Title: Nuclear receptor-binding factor 2 (Nrbf2) in Mus musculus

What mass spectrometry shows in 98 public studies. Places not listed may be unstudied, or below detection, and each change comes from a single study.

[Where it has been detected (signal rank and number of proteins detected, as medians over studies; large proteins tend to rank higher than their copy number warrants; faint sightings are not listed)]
oocytes  rank 1200 of 2000 (1 study)
late 1-cell embryo  rank 2000 of 5200 (2 studies, 2000 to 2100)
subcutaneous adipose tissue  rank 2700 of 8700 (1 study)
pluripotent stem cells  rank 2500 of 7000 (1 study)
late 2-cell embryo  rank 2200 of 5200 (2 studies, 2100 to 2200)
visceral adipose tissue  rank 3000 of 8700 (1 study)
MII oocytes  rank 2300 of 5200 (2 studies, 2200 to 2500)
Th17 cells  rank 2800 of 6000 (1 study)
brown adipose tissue  rank 3100 of 7000 (2 studies, 2900 to 3300)
hepatocytes  rank 2900 of 5800 (2 studies, 1700 to 4100)
midbrain  rank 2800 of 5100 (1 study)
NIH-3T3 cells  rank 2800 of 4800 (2 studies, 1000 to 4600)
mast cells  rank 3400 of 6600 (1 study)
cultured microglia  rank 3800 of 7000 (1 study)
retina  rank 4000 of 7700 (1 study)
B16 cells  rank 3400 of 5600 (1 study)
gonadal adipose tissue  rank 3700 of 6400 (1 study)
cortical neurons  rank 4400 of 8600 (1 study)
kidney tubules  rank 3600 of 5600 (1 study)
liver  rank 3800 of 6300 (20 studies, middle half 2900 to 4200)
pancreas  rank 4200 of 7400 (2 studies, 4100 to 4300)
spermatogonia  rank 4100 of 7300 (1 study)
pancreatic islets  rank 4100 of 7000 (2 studies, 3400 to 4800)
embryo head  rank 4200 of 7400 (1 study)
bone marrow inflammatory monocytes  rank 4000 of 6700 (1 study)
BV-2 cells  rank 4400 of 8100 (1 study)
hippocampus  rank 3800 of 5800 (4 studies, 2700 to 4400)
hypothalamus  rank 4000 of 6300 (2 studies, 3900 to 4100)
brain  rank 4600 of 8300 (5 studies, 3700 to 5800)
microglia  rank 3900 of 5800 (2 studies, 3600 to 4100)
striatum  rank 4100 of 6500 (2 studies, 3000 to 5200)
epididymal white adipose tissue  rank 4200 of 6700 (2 studies, 3700 to 4700)
cerebral cortex  rank 4200 of 6600 (3 studies, 3000 to 4800)
femur  rank 4200 of 6200 (1 study)
ML-1 cells  rank 4500 of 7100 (1 study)
bone marrow-derived macrophages  rank 4300 of 6400 (4 studies, 3000 to 4500)
pelvis  rank 4200 of 6100 (1 study)
spleen  rank 4900 of 8100 (3 studies, 4000 to 4900)
Hepa 1-6 cells  rank 4800 of 7800 (1 study)
B16-F10 cells  rank 4600 of 7400 (1 study)
activated B cells  rank 4800 of 7800 (2 studies, 4100 to 5500)
tenocytes  rank 4300 of 6200 (1 study)
subcutaneous white adipose tissue  rank 4200 of 6100 (1 study)
C2C12 cells  rank 4700 of 7200 (1 study)
T cells  rank 4700 of 7400 (1 study)
N9 microglia  rank 4400 of 6300 (1 study)
testis  rank 5200 of 8600 (1 study)
pancreatic cancer cells  rank 4800 of 7100 (1 study)
spinal cord  rank 4800 of 6900 (1 study)
CD8+ T cells  rank 5100 of 7700 (3 studies, 4900 to 5200)
kidney  rank 6000 of 11000 (1 study)
fibroblasts  rank 5200 of 7900 (1 study)
B cells  rank 5100 of 7500 (1 study)
embryonic fibroblasts  rank 5800 of 8800 (3 studies, 4400 to 6300)
kidney glomerulus  rank 5800 of 8800 (1 study)
MIN6 cells  rank 5800 of 8300 (1 study)

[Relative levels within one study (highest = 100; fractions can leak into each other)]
late 1-cell embryo 100, 4-cell embryo 98, MII oocytes 92, late 2-cell embryo 91, down to blastocyst 40
cultured microglia 100, BV-2 cells 75, microglia 4

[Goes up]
activated vs naive [primary B cells from mouse lymph nodes]: 2.3-fold (n=3)
LPS (24 h) vs untreated, wild type [bone marrow-derived macrophages from mice]: quantified only in WT LPS 24h (n=3)
epiblast-like cells (48 h differentiation) vs naive embryonic stem cells, both wild type [epiblast-like cells differentiated for 48 h from mouse J1 embryonic stem cells vs naive mouse J1 embryonic stem cells cultured in 2i/LIF]: 2.1-fold (n=3)
wild-type Citrobacter rodentium infection vs uninfected [intestinal epithelial cells isolated from the colon of mice]: 1.9-fold (n=2)
hepatocyte-specific Atg7 knockout vs control [cytoplasmic fraction of livers from 3-month-old C57BL/6 mice]: 2.2-fold
Neisseria OMVs (50 µg/mL, 24 h) vs PBS [mouse macrophages in culture]: 1.5-fold (n=3)
IL-4 vs untreated [cultured primary mouse mast cells]: 1.5-fold (n=4)
IgE and IL-4 vs untreated [cultured primary mouse mast cells]: 1.5-fold (n=4)
APP NL-G-F knock-in vs wild type, 12 months old [CD11b-positive microglia isolated from cerebrum of mice]: 2.1-fold (n=3)
CpG vs mock [MutuDC dendritic cell line from mouse]: 1.7-fold (n=3)
postnatal day 5 vs day 2 [oocytes isolated from mouse ovaries]: 2.2-fold (n=6)
round spermatids vs late diplotene spermatocytes [sorted male germ cells from mouse testis]: quantified only in Round spermatids (n=3)

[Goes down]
valinomycin vs vehicle [mouse NIH-3T3 fibroblasts]: 2.1-fold (n=3)
postnatal day 15 vs day 10 [oocytes isolated from mouse ovaries]: 2.3-fold (n=6)
24 h 2D culture of primary hepatocytes vs whole liver [primary hepatocytes isolated from liver of adult male C57BL/6NTac mice and 2D-cultured vs liver of adult male C57BL/6NTac mice]: 2.3-fold (n=8)
early diplotene vs late pachytene spermatocytes [sorted male germ cells from mouse testis]: quantified only in Late pachytene (n=3)

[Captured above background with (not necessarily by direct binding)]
APEX2-CDK3 proximity labeling vs control AAV [biotin-phenol proximity-labeled streptavidin pull-downs from AAV-infected primary mouse cortical neurons]: quantified only in APEX2-CDK3 (n=3)
Advillin-Cre TurboID vs Cre-negative control, both given biotin water [streptavidin pull-downs from L3-L5 dorsal root ganglia of adult mice fed biotin water]: quantified only in TurboID neurons (n=8)

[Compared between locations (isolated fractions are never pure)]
kidney vs brain [Mus musculus]: 1.4-fold lower (n=2)
pDC vs cDC2 [Mus musculus]: 2.3-fold lower (n=4)

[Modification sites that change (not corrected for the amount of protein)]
S112 phosphorylation (Q8VCQ3): insulin stimulation vs no insulin, both untreated [3T3-L1 adipocytes differentiated in culture from fibroblasts]: 3.1-fold higher (n=4)
S112 phosphorylation (Q8VCQ3): insulin (100 nM, 10 min) vs no insulin, in control cells [mouse 3T3-L1 adipocytes differentiated in culture]: quantified only in control insulin (n=6)
S112 phosphorylation (Q8VCQ3): insulin (100 nM, 10 min) vs no insulin, in dexamethasone-treated cells [mouse 3T3-L1 adipocytes differentiated in culture]: quantified only in dex insulin (n=4)